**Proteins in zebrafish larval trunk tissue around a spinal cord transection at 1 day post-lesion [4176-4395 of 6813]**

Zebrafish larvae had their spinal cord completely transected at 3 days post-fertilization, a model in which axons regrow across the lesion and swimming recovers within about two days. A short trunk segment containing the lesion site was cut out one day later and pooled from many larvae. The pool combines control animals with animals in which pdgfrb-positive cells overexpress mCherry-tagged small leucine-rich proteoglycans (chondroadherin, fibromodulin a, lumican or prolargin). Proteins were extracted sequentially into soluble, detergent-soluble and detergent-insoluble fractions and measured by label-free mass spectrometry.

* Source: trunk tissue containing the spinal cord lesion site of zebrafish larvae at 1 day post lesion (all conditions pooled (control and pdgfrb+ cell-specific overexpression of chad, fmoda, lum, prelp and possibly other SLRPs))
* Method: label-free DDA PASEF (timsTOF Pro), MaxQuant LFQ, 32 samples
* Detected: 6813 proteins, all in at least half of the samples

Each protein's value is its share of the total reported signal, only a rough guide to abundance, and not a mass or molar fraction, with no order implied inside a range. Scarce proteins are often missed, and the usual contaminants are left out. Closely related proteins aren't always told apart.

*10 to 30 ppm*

| gene | accession | protein |
| --- | --- | --- |
| A0A0G2KD63 | A0A0G2KD63 | Uncharacterized protein |
| A0A0G2KQI8 | A0A0G2KQI8 | Dystonin |
| A0A0G2KW52 | A0A0G2KW52 | Nicastrin |
| A0A0G2L559 | A0A0G2L559 | Dynamin-type G domain-containing protein |
| A0A2R8QB62 | A0A2R8QB62 | Hook microtubule tethering protein 3 |
| acin1b | F1Q511 | Apoptotic chromatin condensation inducer 1b |
| acss3 | A0A286Y8C0 | Propionate--CoA ligase |
| acta1 | B5DDZ4 | Dipeptidyl peptidase 4 |
| adisspb | F1RES5 | Adipose-secreted signaling protein |
| adnp2b | A3KQW9 | ADNP homeobox 2b |
| ahctf1 | A0A286Y877 | AT hook-containing transcription factor 1 |
| ak4 | Q6NUY0 | Adenylate kinase 4, mitochondrial |
| ammecr1 | Q6NWA1 | AMMECR nuclear protein 1 |
| angptl7 | Q5XJQ0 | Angiopoietin-like 7 |
| ap1m3 | F1Q997 | Adaptor-related protein complex 1 subunit mu 3 |
| apoda.1 | F1R0I2 | Apolipoprotein D |
| arid1aa | A0A0R4IVD0 | AT-rich interactive domain 1Aa (SWI-like) |
| arpc5lb | B0S516 | Actin-related protein 2/3 complex subunit 5 |
| asrgl1 | Q5BKW9 | Isoaspartyl peptidase/L-asparaginase |
| atp13a3 | A0A140LGM1 | ATPase 13A3 |
| atp2b1a | F6PDY7 | Calcium-transporting ATPase |
| atp6ap2 | F1QIH1 | ATPase H(+)-transporting lysosomal accessory protein 2 |
| bet1 | Q6IQT6 | Bet1 golgi vesicular membrane-trafficking protein |
| bri3bp | A2CEA9 | Bri3-binding protein |
| cacng6a | Q1L8R4 | Calcium channel, voltage-dependent, gamma subunit 6a |
| camk2g2 | F1QW17 | Calcium/calmodulin-dependent protein kinase |
| cc2d1b | A0A0R4ILN1 | Coiled-coil and C2 domain-containing 1B |
| cd2bp2 | F1Q9M2 | CD2 (cytoplasmic tail)-binding protein 2 |
| cdk5 | Q9DE44 | Cyclin-dependent kinase 5 |
| cers2b | E7F9X7 | Ceramide synthase 2b |
| chadlb | F1Q881 | Chondroadherin-like b |
| chmp6 | Q503V0 | Charged multivesicular body protein 6 |
| cobl | E7F568 | Protein cordon-bleu |
| cops8 | Q7ZUZ0 | COP9 signalosome complex subunit 8 |
| crip1 | Q5BKV7 | Cysteine-rich protein 1 |
| crip2 | F1QZB0 | Cysteine-rich protein 2 |
| crtac1a | A1XF92 | Cartilage acidic protein 1a |
| ctdspl2a | Q08BB5 | CTD small phosphatase-like protein 2-A |
| cyfip2 | B3DIT1 | Cytoplasmic FMR1-interacting protein |
| cyp2k16 | A0A0R4IQ63 | Cytochrome P450, family 2, subfamily K, polypeptide16 |
| cyp4t8 | E7FB64 | Cytochrome P450, family 4, subfamily T, polypeptide 8 |
| dhrs7 | B8A4G1 | Dehydrogenase/reductase (SDR family) member 7 |
| dnajc25 | A0A2R8QIE6 | DnaJ homolog subfamily C member 25 |
| ece1 | F1QE95 | Endothelin-converting enzyme 1 |
| enpp4 | Q566N0 | Bis(5'-adenosyl)-triphosphatase enpp4 |
| epn1 | A0A0R4IUB6 | Epsin 1 |
| ero1lb | F1QE51 | Endoplasmic reticulum oxidoreductase 1 beta |
| esrp2 | G1K2P5 | Epithelial splicing regulatory protein 2 |
| ethe1 | F1RBN6 | ETHE1 persulfide dioxygenase |
| exd2 | F1QBW6 | Exonuclease 3-5 domain-containing 2 |
| fam169aa | F1QVT4 | Family with sequence similarity 169 member Aa |
| fasn | E7F5V3 | 3-hydroxyacyl-[acyl-carrier-protein] dehydratase |
| fdx1 | E7F7J1 | Ferredoxin 1 |
| frem1a | F1R4B2 | Fras1-related extracellular matrix 1a |
| galcb | F1QYH2 | Galactocerebrosidase |
| galnt6 | Q6NX01 | Polypeptide N-acetylgalactosaminyltransferase |
| gipc1 | Q6B337 | GAIP c-terminus interacting protein 1 |
| git1 | E7FAZ2 | G protein-coupled receptor kinase-interacting ArfGAP 1 |
| golph3 | Q503S3 | Golgi phosphoprotein 3 |
| gtpbp6 | X1WE07 | GTP-binding protein 6 (putative) |
| hccsb | Q803H2 | Holocytochrome c-type synthase |
| hdac6 | F8W4B7 | Histone deacetylase 6 |
| hmgcs1 | A0A0R4IQG1 | 3-hydroxy-3-methylglutaryl coenzyme A synthase |
| hmox2b | E7F079 | Heme oxygenase (biliverdin-producing) |
| hn1l | F1Q6E4 | Jupiter microtubule-associated homolog 2 |
| hs1bp3 | F6PCK0 | HCLS1-binding protein 3 |
| idi1 | F1QVG2 | Isopentenyl-diphosphate Delta-isomerase |
| inpp5l | F1QTR0 | Inositol-polyphosphate 5-phosphatase |
| inppl1a | Q2I6J1 | Phosphatidylinositol 3,4,5-trisphosphate 5-phosphatase 2A |
| insrb | Q1LVG4 | Tyrosine-protein kinase receptor |
| ints2 | E9QC62 | Integrator complex subunit 2 |
| itga4 | A0A0R4ICS1 | Integrin alpha 4 |
| itm2ba | Q803H7 | Integral membrane protein 2 |
| kif1b | E9QDE5 | Kinesin family member 1B |
| klhdc4 | A0A0R4IHX2 | Kelch domain-containing 4 |
| kynu | A0A0R4IQY2 | Kynureninase |
| lactb2 | Q6NYF0 | Endoribonuclease LACTB2 |
| ldlra | E9QGD4 | Low density lipoprotein receptor a |
| lmo7a | B0UYM8 | LIM domain 7a |
| LOC100004621 | E7F429 | Si:dkeyp-121d4.3 |
| LOC101883242 | E7F3A1 | Oxysterol-binding protein |
| LOC797473 | E7F3A6 | Uncharacterized protein |
| lyrm7 | A0A2R8QMZ6 | LYR motif-containing 7 |
| lztfl1 | A0A0R4IXN4 | Leucine zipper transcription factor-like protein 1 |
| mad1l1 | D9IWE2 | Mitotic arrest deficient 1-like 1 |
| man1a1 | Q5RHM7 | alpha-1,2-Mannosidase |
| map4k5 | B8A6G9 | Mitogen-activated protein kinase kinase kinase kinase 5 |
| map7d1b | A0A0R4ILJ1 | MAP7 domain-containing 1b |
| mat2al | Q1RLT0 | S-adenosylmethionine synthase |
| mat2b | Q5BJJ6 | Methionine adenosyltransferase 2 subunit beta |
| mcrip1 | Q0P4B9 | Mapk-regulated corepressor-interacting protein 1 |
| mdka | Q9W767 | Midkine a |
| micu2 | Q1LYC6 | Mitochondrial calcium uptake 2 |
| minpp1b | F1RD51 | 2,3-bisphosphoglycerate 3-phosphatase |
| mospd2 | A0A2R8QKX7 | Motile sperm domain-containing 2 |
| mrpl16 | B8JM36 | 39S ribosomal protein L16, mitochondrial |
| mrpl33 | A0A0G2L677 | 39S ribosomal protein L33, mitochondrial |
| mrpl53 | Q66I54 | Mitochondrial ribosomal protein L53 |
| mthfd2 | Q6GMK2 | Methenyltetrahydrofolate cyclohydrolase |
| myl9a | F1QYK9 | Myosin, light chain 9a, regulatory |
| myl9b | Q6NVA6 | Myosin, light chain 9b, regulatory |
| myo9aa | E7EZG2 | Unconventional myosin-IXAa |
| napga | F1RC32 | N-ethylmaleimide-sensitive factor attachment protein, gamma a |
| ndrg3b | F1Q947 | Protein NDRG3 |
| ngdn | Q6PFJ1 | Neuroguidin |
| nop14 | A0A0G2L5S8 | NOP14 nucleolar protein homolog (yeast) |
| nrbp2a | B0S620 | Nuclear receptor-binding protein 2a |
| nrp2a | F1QN93 | Neuropilin |
| nudt2 | Q6DG97 | Bis(5-nucleosyl)-tetraphosphatase [asymmetrical] |
| nup50 | F1R0E4 | Nucleoporin 50 |
| nupl1 | F1R2H0 | Nucleoporin 58 |
| pdxdc1 | Q66HY8 | Pyridoxal-dependent decarboxylase domain-containing protein 1 |
| pik3cb | E7F251 | Phosphatidylinositol-4,5-bisphosphate 3-kinase |
| pikfyve | B2KTE4 | 1-phosphatidylinositol-3-phosphate 5-kinase |
| pir | F1QLW3 | Pirin |
| plbd2 | A0A2R8QFI9 | Phospholipase B-like |
| plcb3 | A0A0R4IVA6 | 1-phosphatidylinositol 4,5-bisphosphate phosphodiesterase |
| pnn | F1QT45 | Pinin |
| poldip3 | A0A0J9YJ24 | Polymerase (DNA-directed), delta-interacting protein 3 |
| ppox | A8KC40 | Protoporphyrinogen oxidase |
| prim2 | B8JIP2 | DNA primase large subunit |
| prkab1b | Q6NY31 | Protein kinase, AMP-activated, beta 1 non-catalytic subunit, b |
| prkacbb | Q3ZB92 | cAMP-dependent protein kinase |
| prkcda | Q7ZUC5 | Protein kinase C delta type |
| prpf38b | Q6P7Y3 | Pre-mRNA-splicing factor 38B |
| prpf4 | Q6PH45 | PRP4 pre-mRNA-processing factor 4 homolog (yeast) |
| prtfdc1 | Q6IQG6 | Hypoxanthine phosphoribosyltransferase |
| pxdn | A0A2R8Q587 | Peroxidase |
| qrich1 | Q4V9P2 | Glutamine-rich 1 |
| rab4b | Q68EK7 | Ras-related protein Rab-4B |
| rabggtb | Q4V946 | Geranylgeranyl transferase type-2 subunit beta |
| ralbb | A0A2R8QP95 | Small monomeric GTPase |
| rap1ab | E7FBI4 | Small monomeric GTPase |
| rasa1a | F1R3X3 | RAS p21 protein activator (GTPase-activating protein) 1a |
| rbbp5 | F1QST7 | Retinoblastoma-binding protein 5 |
| rbm28 | A0A2R8S0J9 | RNA-binding motif protein 28 |
| rc3h1 | Q1LV60 | RING-type E3 ubiquitin transferase |
| rel | Q6DGE6 | V-rel avian reticuloendotheliosis viral oncogene homolog |
| rfc3 | E9QDP2 | Replication factor C (activator 1) 3 |
| rfc5 | Q6DRK4 | Replication factor C (activator 1) 5 |
| rnf181 | Q7ZW78 | E3 ubiquitin-protein ligase RNF181 |
| rnf2 | Q803I4 | E3 ubiquitin-protein ligase RING2 |
| rngtt | Q6NY98 | mRNA-capping enzyme |
| rp2 | F1QC45 | Protein XRP2 |
| rsf1b.1 | F1Q6Y6 | Remodeling and spacing factor 1b, tandem duplicate 1 |
| scamp1 | Q6P0B3 | Secretory carrier-associated membrane protein |
| scly | A8WFT4 | Selenocysteine lyase |
| sdad1 | Q6NV26 | Protein SDA1 homolog |
| selenot2 | Q502K9 | Selenoprotein T2 |
| sf3b5 | Q6ZM78 | Splicing factor 3B subunit 5 |
| si:cabz01007794.1 | A0A1D5NSK2 | Si:cabz01007794.1 |
| si:ch1073-179p4.3 | F1Q6Z6 | Thioredoxin-disulfide reductase |
| si:ch211-107o10.3 | F1QCW3 | Si:ch211-107o10.3 |
| si:ch211-136m16.8 | E7FDL3 | Early endosome antigen 1 |
| si:ch211-147m6.1 | A0A2R8PXF1 |  |
| si:ch211-244b2.1 | Q1L881 | Novel protein |
| si:dkey-167k11.5 | A0A0G2KTT4 | Si:dkey-167k11.5 |
| si:dkey-17e16.10 | E7F8G8 | Si:dkey-17e16.10 |
| si:dkey-207j16.2 | Q5RG05 | PPFIA-binding protein 1a |
| si:dkey-218f9.10 | A0A0R4ICR5 | Si:dkey-218f9.10 |
| si:dkey-266m15.6 | F1Q752 | Si:dkey-266m15.6 |
| si:dkey-276j7.1 | E7FD23 | Si:dkey-276j7.1 |
| si:dkey-29f10.1 | Q6TH01 | Protein C10 |
| si:dkey-5i3.5 | A5WVN0 | Si:dkey-5i3.5 |
| si:dkey-69o16.5 | B8JLK9 | Si:dkey-69o16.5 |
| sirt5 | Q6DHI5 | NAD-dependent protein deacylase sirtuin-5, mitochondrial |
| slc12a7b | E7FDX8 | Solute carrier family 12 member 7b |
| slc25a16 | B8A698 | Solute carrier family 25 member 16 |
| slc25a29 | F1QHQ1 | Solute carrier family 25 member 29 |
| slc4a4b | F1QD14 | Anion exchange protein |
| smad5 | Q9W7E7 | Mothers against decapentaplegic homolog 5 |
| snx14 | Q5PNP1 | Sorting nexin-14 |
| snx18a | A5PMM5 | Sorting nexin |
| snx3 | Q3B7E7 | Sorting nexin-3 |
| soul3 | A0A0R4IYD1 | Heme-binding protein soul3 |
| stk38a | Q803L5 | Serine/threonine kinase 38a |
| stx8 | Q7T361 | Stx8 protein |
| sult2st2 | A0A0R4IT32 | Sulfotransferase |
| supv3l1 | A4IG62 | ATP-dependent RNA helicase SUPV3L1, mitochondrial |
| swap70b | Q1LYE0 | Switching B cell complex subunit SWAP70b |
| syap1 | F1R839 | Synapse-associated protein 1 |
| sypl2a | F1Q7F9 | Synaptophysin-like 2a |
| tatdn1 | Q6GML7 | Deoxyribonuclease TATDN1 |
| tbc1d17 | F1QXN6 | TBC1 domain family, member 17 |
| tbc1d4 | F1QE75 | TBC1 domain family, member 4 |
| tdo2b | Q7SY53 | Tryptophan 2,3-dioxygenase B |
| tead3b | F1R5B0 | TEA domain family member 3 b |
| tfap2a | Q6NYI3 | Transcription factor AP-2 beta |
| tfap2e | Q6P0E7 | Transcription factor AP-2-epsilon |
| them6 | A0A0R4IMG3 | Protein THEM6 |
| thumpd1 | A0A0R4IIV9 | THUMP domain-containing 1 |
| thumpd3 | E9QJ61 | THUMP domain-containing 3 |
| tmtc3 | E7FG92 | Dolichyl-phosphate-mannose--protein mannosyltransferase |
| tmx1 | F1Q6B4 | Thioredoxin-related transmembrane protein 1 |
| trappc13 | Q6PBY7 | Trafficking protein particle complex subunit 13 |
| trappc5 | Q6DGL5 | Trafficking protein particle complex subunit 5 |
| triap1 | F1Q6Y0 | TP53-regulated inhibitor of apoptosis 1 |
| triobpb | A0A2R9YJH0 | TRIO and F-actin-binding protein b |
| ttc19 | A4QP73 | Tetratricopeptide repeat protein 19, mitochondrial |
| txnl4a | F1QTJ2 | Thioredoxin-like protein |
| tyms | Q6P045 | Thymidylate synthase |
| u2surp | E9QCG7 | U2 snRNP-associated SURP domain-containing |
| ube2q2 | A0A2R8Q670 | Ubiquitin-conjugating enzyme E2Q family member 2 |
| usp11 | F1QPF4 | Ubiquitin carboxyl-terminal hydrolase |
| usp2a | F1R2P1 | Ubiquitin carboxyl-terminal hydrolase |
| vav2 | A0A286Y8W8 | Vav 2 guanine nucleotide exchange factor |
| vps18 | P59015 | Vacuolar protein sorting-associated protein 18 homolog |
| vps37b | A3KGZ5 | VPS37B subunit of ESCRT-I |
| vps45 | A8E7N5 | Vacuolar protein sorting 45 homolog |
| wapala | F1QU33 | WAPL cohesin release factor a |
| wu:fi17d03 | F1Q7C3 | Uncharacterized protein isoform X2 |
| wu:fi18e02 | F1QSM7 | Scavenger receptor class B, member 2c |
| yrk | Q8AWF1 | Tyrosine-protein kinase |
| ywhag1 | Q6PC29 | 14-3-3 protein gamma-1 |
| zc3h4 | E7FGZ9 | Zinc finger CCCH-type-containing 4 |
| zgc:123096 | Q32LQ2 | Matrix AAA peptidase-interacting protein 1 |
| zgc:55558 | Q7ZUL8 | Small monomeric GTPase |
| znf395 | Q7ZW35 | Family with sequence similarity 49 member A |
| znf622 | F1QU59 | Zinc finger protein 622 |
| zng1 | B0R0B1 | Zinc-regulated GTPase metalloprotein activator 1 |